== LOC100781465 (Isocitrate dehydrogenase) in Glycine max ==

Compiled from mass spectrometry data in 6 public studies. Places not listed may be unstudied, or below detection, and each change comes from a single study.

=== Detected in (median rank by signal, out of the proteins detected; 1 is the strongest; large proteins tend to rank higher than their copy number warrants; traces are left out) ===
- leaf  #470 of 4000 (2 studies, 350 to 590)
- radicle  #630 of 3100 (1 study)
- root  #890 of 5500 (1 study)
- alternative protein food  #1200 of 4300 (1 study)
- seed  #1400 of 3500 (1 study)